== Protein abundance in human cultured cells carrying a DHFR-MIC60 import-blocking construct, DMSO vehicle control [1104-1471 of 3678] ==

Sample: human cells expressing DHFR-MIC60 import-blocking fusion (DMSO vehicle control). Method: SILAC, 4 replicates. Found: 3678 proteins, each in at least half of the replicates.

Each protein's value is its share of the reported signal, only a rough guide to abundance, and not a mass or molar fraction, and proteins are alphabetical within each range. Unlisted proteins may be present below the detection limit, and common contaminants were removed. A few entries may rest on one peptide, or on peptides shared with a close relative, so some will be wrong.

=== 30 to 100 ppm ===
AAAS (Aladin); ABCB7 (Iron-sulfur clusters transporter ABCB7, mitochondrial); ABCC1 (Multidrug resistance-associated protein 1); ABHD16A (Phosphatidylserine lipase ABHD16A); ACACA (Acetyl-CoA carboxylase 1); ACOT1 (Acyl-coenzyme A thioesterase 1); ACOT13 (Acyl-coenzyme A thioesterase 13); ACP2 (Lysosomal acid phosphatase); ACSL1 (Long-chain-fatty-acid--CoA ligase 1); ACTG1 (Actin, cytoplasmic 2); ADAM10 (Disintegrin and metalloproteinase domain-containing protein 10); ADAR (Double-stranded RNA-specific adenosine deaminase); ADD1 (Alpha-adducin); ADD3 (Gamma-adducin); ADGRE5 (Adhesion G protein-coupled receptor E5); AGL (Glycogen debranching enzyme); AHCTF1 (Protein ELYS); AHSA1 (Activator of 90 kDa heat shock protein ATPase homolog 1); ALDH7A1 (Alpha-aminoadipic semialdehyde dehydrogenase); ALDH9A1 (4-trimethylaminobutyraldehyde dehydrogenase); ANP32E (Acidic leucine-rich nuclear phosphoprotein 32 family member E); AP3M1 (AP-3 complex subunit mu-1); APOO (MICOS complex subunit MIC26); APP (Amyloid-beta precursor protein); ARL6IP1 (ADP-ribosylation factor-like protein 6-interacting protein 1); ARL8B (ADP-ribosylation factor-like protein 8B); ATP11A (Phospholipid-transporting ATPase IH); ATP5ME (ATP synthase F(0) complex subunit e, mitochondrial).
ATP5MK (ATP synthase F(0) complex subunit k, mitochondrial); ATP6V0A2 (V-type proton ATPase 116 kDa subunit a 2); ATP6V1B2 (V-type proton ATPase subunit B, brain isoform); B4GALT1 (Beta-1,4-galactosyltransferase 1); BCAM (Basal cell adhesion molecule); BCL2L13 (Bcl-2-like protein 13); BRI3BP (BRI3-binding protein); BRIX1 (Ribosome biogenesis protein BRX1 homolog); CARS1 (Cysteine--tRNA ligase, cytoplasmic); CARS2 (Probable cysteine--tRNA ligase, mitochondrial); CAVIN3 (Caveolae-associated protein 3); CBX3 (Chromobox protein homolog 3); CD151 (CD151 antigen); CD276 (CD276 antigen); CD47 (Leukocyte surface antigen CD47); CD99 (CD99 antigen); CEPT1 (Choline/ethanolaminephosphotransferase 1); CHP1 (Calcineurin B homologous protein 1); CLASP1 (CLIP-associating protein 1); CLTB (Clathrin light chain B); CNBP (CCHC-type zinc finger nucleic acid binding protein); CNNM3 (Metal transporter CNNM3); COPE (Coatomer subunit epsilon); COPG2 (Coatomer subunit gamma-2); COX15 (Heme A synthase COX15); CPA4 (Carboxypeptidase A4); CPSF6 (Cleavage and polyadenylation specificity factor subunit 6); CPT2 (Carnitine O-palmitoyltransferase 2, mitochondrial).
CUL1 (Cullin-1); CUL3 (Cullin-3); CYBA (Cytochrome b-245 light chain); DAD1 (Dolichyl-diphosphooligosaccharide--protein glycosyltransferase subunit DAD1); DARS2 (Aspartate--tRNA ligase, mitochondrial); DCTN2 (Dynactin subunit 2); DDAH1 (N(G),N(G)-dimethylarginine dimethylaminohydrolase 1); DDB1 (DNA damage-binding protein 1); DDX18 (ATP-dependent RNA helicase DDX18); DDX20 (Probable ATP-dependent RNA helicase DDX20); DDX27 (Probable ATP-dependent RNA helicase DDX27); DDX28 (Probable ATP-dependent RNA helicase DDX28); DDX42 (ATP-dependent RNA helicase DDX42); DECR2 (Peroxisomal 2,4-dienoyl-CoA reductase [(3E)-enoyl-CoA-producing]); DHRS7 (Dehydrogenase/reductase SDR family member 7); DHRS7B (Dehydrogenase/reductase SDR family member 7B); DHX29 (ATP-dependent RNA helicase DHX29); DIMT1 (Dimethyladenosine transferase); DKC1 (H/ACA ribonucleoprotein complex subunit DKC1); DNAJB1 (DnaJ homolog subfamily B member 1); DNAJB4 (DnaJ homolog subfamily B member 4); DNAJC10 (DnaJ homolog subfamily C member 10); DNMT1 (DNA (cytosine-5)-methyltransferase 1); DRG1 (Developmentally-regulated GTP-binding protein 1); DST (Dystonin); DYNC1I2 (Cytoplasmic dynein 1 intermediate chain 2); EBNA1BP2 (Probable rRNA-processing protein EBP2); ECEL1 (Endothelin-converting enzyme-like 1).
EEF1E1 (Eukaryotic translation elongation factor 1 epsilon-1); EFHD2 (EF-hand domain-containing protein D2); EIF2A (Eukaryotic translation initiation factor 2A); EIF3J (Eukaryotic translation initiation factor 3 subunit J); ELP1 (Elongator complex protein 1); EMC4 (ER membrane protein complex subunit 4); EMC8 (ER membrane protein complex subunit 8); EML4 (Echinoderm microtubule-associated protein-like 4); ENAH (Protein enabled homolog); ENG (Endoglin); EPB41 (Protein 4.1); EPS15L1 (Epidermal growth factor receptor substrate 15-like 1); ERLIN1 (Erlin-1); EXOSC4 (Exosome complex component RRP41); F11R (Junctional adhesion molecule A); FARS2 (Phenylalanine--tRNA ligase, mitochondrial); FDFT1 (Squalene synthase); FDXR (NADPH:adrenodoxin oxidoreductase, mitochondrial); FERMT2 (Fermitin family homolog 2); FKBP15 (FK506-binding protein 15); FKBP4 (Peptidyl-prolyl cis-trans isomerase FKBP4); FKBP9 (Peptidyl-prolyl cis-trans isomerase FKBP9); FLII (Protein flightless-1 homolog); FTH1 (Ferritin heavy chain); FXR2 (RNA-binding protein FXR2); FYN (Tyrosine-protein kinase Fyn); G6PD (Glucose-6-phosphate 1-dehydrogenase); GAA (Lysosomal alpha-glucosidase).
GAPVD1 (GTPase-activating protein and VPS9 domain-containing protein 1); GART (Trifunctional purine biosynthetic protein adenosine-3); GEMIN4 (Gem-associated protein 4); GET3 (ATPase GET3); GGCX (Vitamin K-dependent gamma-carboxylase); GIGYF2 (GRB10-interacting GYF protein 2); GK (Glycerol kinase); GNB1 (Guanine nucleotide-binding protein G(I)/G(S)/G(T) subunit beta-1); GNB2 (Guanine nucleotide-binding protein G(I)/G(S)/G(T) subunit beta-2); GNL3 (Guanine nucleotide-binding protein-like 3); GOLGA3 (Golgin subfamily A member 3); GOLPH3 (Golgi phosphoprotein 3); GOLT1B (Vesicle transport protein GOT1B); GORASP2 (Golgi reassembly-stacking protein 2); GRN (Progranulin); H1-4 (Histone H1.4); HAT1 (Histone acetyltransferase type B catalytic subunit); HAX1 (HCLS1-associated protein X-1); HDGF (Hepatoma-derived growth factor); HDHD5 (Haloacid dehalogenase-like hydrolase domain-containing 5); HIBCH (3-hydroxyisobutyryl-CoA hydrolase, mitochondrial); HNRNPAB (Heterogeneous nuclear ribonucleoprotein A/B); HPDL (4-hydroxyphenylpyruvate dioxygenase-like protein); HTATIP2 (Protein HTATIP2); IDH2 (Isocitrate dehydrogenase [NADP], mitochondrial); IFI30 (Gamma-interferon-inducible lysosomal thiol reductase); IGSF3 (Immunoglobulin superfamily member 3); IMPDH2 (Inosine-5'-monophosphate dehydrogenase 2).
IST1 (IST1 homolog); ITGB5 (Integrin beta-5); ITPRID2 (Protein ITPRID2); JAGN1 (Protein jagunal homolog 1); KIF11 (Kinesin-like protein KIF11); KIFBP (KIF-binding protein); LAMA5 (Laminin subunit alpha-5); LARP4 (La-related protein 4); LNPK (Endoplasmic reticulum junction formation protein lunapark); LRRC8D (Volume-regulated anion channel subunit LRRC8D); LUZP1 (Leucine zipper protein 1); M6PR (Cation-dependent mannose-6-phosphate receptor); MAGED2 (Melanoma-associated antigen D2); MAIP1 (m-AAA protease-interacting protein 1, mitochondrial); MAP2K1 (Dual specificity mitogen-activated protein kinase kinase 1); MAPRE1 (Microtubule-associated protein RP/EB family member 1); MBOAT7 (Membrane-bound acylglycerophosphatidylinositol O-acyltransferase MBOAT7); MCM2 (DNA replication licensing factor MCM2); MCM4 (DNA replication licensing factor MCM4); MCM7 (DNA replication licensing factor MCM7); MCU (Calcium uniporter protein, mitochondrial); MDC1 (Mediator of DNA damage checkpoint protein 1); MDH1 (Malate dehydrogenase, cytoplasmic); MFF (Mitochondrial fission factor); MFN1 (Mitofusin-1); MFN2 (Mitofusin-2); MGST3 (Glutathione S-transferase 3, mitochondrial); MMGT1 (ER membrane protein complex subunit 5).
MOV10 (Helicase MOV-10); MPP7 (MAGUK p55 subfamily member 7); MPRIP (Myosin phosphatase Rho-interacting protein); MRPL1 (Large ribosomal subunit protein uL1m); MRPL22 (Large ribosomal subunit protein uL22m); MRPL24 (Large ribosomal subunit protein uL24m); MRPL3 (Large ribosomal subunit protein uL3m); MRPL38 (Large ribosomal subunit protein mL38); MRPL4 (Large ribosomal subunit protein uL4m); MRPL45 (Large ribosomal subunit protein mL45); MRPL9 (Large ribosomal subunit protein bL9m); MRPS26 (Small ribosomal subunit protein mS26); MRPS30 (Large ribosomal subunit protein mL65); MRPS31 (Small ribosomal subunit protein mS31); MRPS35 (Small ribosomal subunit protein mS35); MT-ATP6 (ATP synthase F(0) complex subunit a); MT-CO1 (Cytochrome c oxidase subunit 1); MTARC1 (Mitochondrial amidoxime-reducing component 1); MTPAP (Poly(A) RNA polymerase, mitochondrial); MTX1 (Metaxin-1); MTX2 (Metaxin-2); NARS1 (Asparagine--tRNA ligase, cytoplasmic); NCAPG (Condensin complex subunit 3); NCAPH (Condensin complex subunit 2); NCBP1 (Nuclear cap-binding protein subunit 1); NCEH1 (Neutral cholesterol ester hydrolase 1); NCKAP1 (Nck-associated protein 1); NDUFA13 (NADH dehydrogenase [ubiquinone] 1 alpha subcomplex subunit 13).
NDUFAF7 (Protein arginine methyltransferase NDUFAF7, mitochondrial); NDUFB5 (NADH dehydrogenase [ubiquinone] 1 beta subcomplex subunit 5, mitochondrial); NDUFB6 (NADH dehydrogenase [ubiquinone] 1 beta subcomplex subunit 6); NECTIN2 (Nectin-2); NEU1 (Sialidase-1); NHERF2 (Na(+)/H(+) exchange regulatory cofactor NHE-RF2); NIBAN2 (Protein Niban 2); NIPSNAP1 (Protein NipSnap homolog 1); NIPSNAP2 (Protein NipSnap homolog 2); NME1 (Nucleoside diphosphate kinase A); NNMT (Nicotinamide N-methyltransferase); NOP2 (28S rRNA (cytosine(4447)-C(5))-methyltransferase); NOTCH2 (Neurogenic locus notch homolog protein 2); NPEPPS (Puromycin-sensitive aminopeptidase); NPLOC4 (Nuclear protein localization protein 4 homolog); NT5C3A (Cytosolic 5'-nucleotidase 3A); NUB1 (NEDD8 ultimate buster 1); NUFIP2 (FMR1-interacting protein NUFIP2); NUP107 (Nuclear pore complex protein Nup107); NUP133 (Nuclear pore complex protein Nup133); NUP188 (Nucleoporin NUP188); NUP98 (Nuclear pore complex protein Nup98-Nup96); OSBPL11 (Oxysterol-binding protein-related protein 11); PALM (Paralemmin-1); PALS2 (Protein PALS2); PCK2 (Phosphoenolpyruvate carboxykinase [GTP], mitochondrial); PCNA (Proliferating cell nuclear antigen); PDAP1 (28 kDa heat- and acid-stable phosphoprotein).
PDCD10 (Programmed cell death protein 10); PDCD11 (Protein RRP5 homolog); PDCD4 (Programmed cell death protein 4); PDCD6 (Programmed cell death protein 6); PDHX (Pyruvate dehydrogenase protein X component, mitochondrial); PDIA5 (Protein disulfide-isomerase A5); PDS5A (Sister chromatid cohesion protein PDS5 homolog A); PEX11B (Peroxisomal membrane protein 11B); PEX3 (Peroxisomal biogenesis factor 3); PFN1 (Profilin-1); PIEZO1 (Piezo-type mechanosensitive ion channel component 1); PIGK (GPI-anchor transamidase); PIGT (GPI-anchor transamidase component PIGT); PKP2 (Plakophilin-2); PKP3 (Plakophilin-3); POLRMT (DNA-directed RNA polymerase, mitochondrial); PPP1CA (Serine/threonine-protein phosphatase PP1-alpha catalytic subunit); PPP1CC (Serine/threonine-protein phosphatase PP1-gamma catalytic subunit); PPT1 (Palmitoyl-protein thioesterase 1); PRDX5 (Peroxiredoxin-5, mitochondrial); PREB (Guanine nucleotide-exchange factor SEC12); PROCR (Endothelial protein C receptor); PRPF3 (U4/U6 small nuclear ribonucleoprotein Prp3); PRRC2A (Protein PRRC2A); PSIP1 (PC4 and SFRS1-interacting protein); PSMA1 (Proteasome subunit alpha type-1); PSMA5 (Proteasome subunit alpha type-5); PSMD12 (26S proteasome non-ATPase regulatory subunit 12).
PSMD13 (26S proteasome non-ATPase regulatory subunit 13); PSMD3 (26S proteasome non-ATPase regulatory subunit 3); PTDSS1 (Phosphatidylserine synthase 1); PTGES (Prostaglandin E synthase); PTGES2 (Prostaglandin E synthase 2); PTPMT1 (Phosphatidylglycerophosphatase and protein-tyrosine phosphatase 1); PTPN23 (Tyrosine-protein phosphatase non-receptor type 23); PUS1 (Pseudouridylate synthase 1 homolog); PYCR2 (Pyrroline-5-carboxylate reductase 2); QPCTL (Glutaminyl-peptide cyclotransferase-like protein); RAB34 (Ras-related protein Rab-34); RAB3GAP2 (Rab3 GTPase-activating protein non-catalytic subunit); RAB5A (Ras-related protein Rab-5A); RALA (Ras-related protein Ral-A); RALB (Ras-related protein Ral-B); RAP1A (Ras-related protein Rap-1A); RAP1B (Ras-related protein Rap-1b); RAVER1 (Ribonucleoprotein PTB-binding 1); RBBP7 (Histone-binding protein RBBP7); RCC2 (Protein RCC2); RECQL (ATP-dependent DNA helicase Q1); RER1 (Protein RER1); RHOG (Rho-related GTP-binding protein RhoG); RHOT2 (Mitochondrial Rho GTPase 2); RMDN3 (Regulator of microtubule dynamics protein 3); RP2 (Protein XRP2); RPL26L1 (Ribosomal protein uL24-like); RPL38 (Large ribosomal subunit protein eL38).
RPLP1 (Large ribosomal subunit protein P1); RSL1D1 (Ribosomal L1 domain-containing protein 1); RUVBL2 (RuvB-like 2); SARNP (SAP domain-containing ribonucleoprotein); SARS2 (Serine--tRNA ligase, mitochondrial); SBDS (Ribosome maturation protein SBDS); SCAMP1 (Secretory carrier-associated membrane protein 1); SCO2 (Protein SCO2 homolog, mitochondrial); SCYL1 (N-terminal kinase-like protein); SDC4 (Syndecan-4); SEC16A (Protein transport protein Sec16A); SEC24B (Protein transport protein Sec24B); SEC24D (Protein transport protein Sec24D); SEL1L (Protein sel-1 homolog 1); SERPINB6 (Serpin B6); SF1 (Splicing factor 1); SF3A3 (Splicing factor 3A subunit 3); SFXN3 (Sideroflexin-3); SLC12A4 (Solute carrier family 12 member 4); SLC1A4 (Neutral amino acid transporter A); SLC25A19 (Mitochondrial thiamine pyrophosphate carrier); SLC25A22 (Mitochondrial glutamate carrier 1); SLC27A2 (Long-chain fatty acid transport protein 2); SLC35F6 (Solute carrier family 35 member F6); SLC39A14 (Metal cation symporter ZIP14); SLC39A7 (Zinc transporter SLC39A7); SLC7A1 (High affinity cationic amino acid transporter 1); SNAP23 (Synaptosomal-associated protein 23).
SNRPA1 (U2 small nuclear ribonucleoprotein A'); SNRPB (Small nuclear ribonucleoprotein-associated proteins B and B'); SNRPD2 (Small nuclear ribonucleoprotein Sm D2); SNRPD3 (Small nuclear ribonucleoprotein Sm D3); SNX2 (Sorting nexin-2); SPCS1 (Signal peptidase complex subunit 1); SQOR (Sulfide:quinone oxidoreductase, mitochondrial); SRRT (Serrate RNA effector molecule homolog); SRSF3 (Serine/arginine-rich splicing factor 3); SRSF5 (Serine/arginine-rich splicing factor 5); SSRP1 (FACT complex subunit SSRP1); STAT1 (Signal transducer and activator of transcription 1-alpha/beta); STK11IP (Serine/threonine-protein kinase 11-interacting protein); STX5 (Syntaxin-5); SUCLG1 (Succinate--CoA ligase [ADP/GDP-forming] subunit alpha, mitochondrial); SUPT16H (FACT complex subunit SPT16); TAP1 (Antigen peptide transporter 1); TARDBP (TAR DNA-binding protein 43); TARS2 (Threonine--tRNA ligase, mitochondrial); TCF25 (Ribosome quality control complex subunit TCF25); TFG (Protein TFG); TMED1 (Transmembrane emp24 domain-containing protein 1); TMED4 (Transmembrane emp24 domain-containing protein 4); TMEM11 (Transmembrane protein 11, mitochondrial); TMEM126A (Transmembrane protein 126A); TMEM14C (Transmembrane protein 14C); TMEM245 (Transmembrane protein 245); TMEM259 (Membralin).
TMEM41B (Transmembrane protein 41B); TMF1 (TATA element modulatory factor); TMOD3 (Tropomodulin-3); TNKS1BP1 (182 kDa tankyrase-1-binding protein); TNPO3 (Transportin-3); TOR1A (Torsin-1A); TPI1 (Triosephosphate isomerase); TPM3 (Tropomyosin alpha-3 chain); TRA2B (Transformer-2 protein homolog beta); TRABD (TraB domain-containing protein); TRIP11 (Thyroid receptor-interacting protein 11); TSPO (Translocator protein); TSR1 (Pre-rRNA-processing protein TSR1 homolog); TST (Thiosulfate sulfurtransferase); TXNDC12 (Thioredoxin domain-containing protein 12); TXNRD2 (Thioredoxin reductase 2, mitochondrial); U2SURP (U2 snRNP-associated SURP motif-containing protein); UACA (Uveal autoantigen with coiled-coil domains and ankyrin repeats); UMPS (Uridine 5'-monophosphate synthase); UNC45A (Protein unc-45 homolog A); USP7 (Ubiquitin carboxyl-terminal hydrolase 7); VAT1 (Synaptic vesicle membrane protein VAT-1 homolog); VPS45 (Vacuolar protein sorting-associated protein 45); VWA8 (von Willebrand factor A domain-containing protein 8); WAPL (Wings apart-like protein homolog); WARS2 (Tryptophan--tRNA ligase, mitochondrial); WDR1 (WD repeat-containing protein 1); YARS1 (Tyrosine--tRNA ligase, cytoplasmic).
YIPF3 (Protein YIPF3); YIPF4 (Protein YIPF4); YTHDF2 (YTH domain-containing family protein 2); ZYX (Zyxin).